LRATD2, LRAT domain containing 2 in Sus scrofa [F1RRR7]

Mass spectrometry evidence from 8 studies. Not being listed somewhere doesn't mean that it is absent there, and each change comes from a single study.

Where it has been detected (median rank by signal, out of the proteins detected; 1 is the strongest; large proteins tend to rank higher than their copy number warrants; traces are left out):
  pancreas — #2600 of 6500 (2 studies, 2200 to 3000)
  kidney — #2000 of 3300 (1 study)
  lung lower lobe — #2000 of 3200 (1 study)
  pancreatic ductal organoids — #3600 of 8300 (1 study)
  endometrium — #2900 of 5100 (1 study)
  lung — #3200 of 6100 (1 study)
  caudate nucleus — #3500 of 5100 (1 study)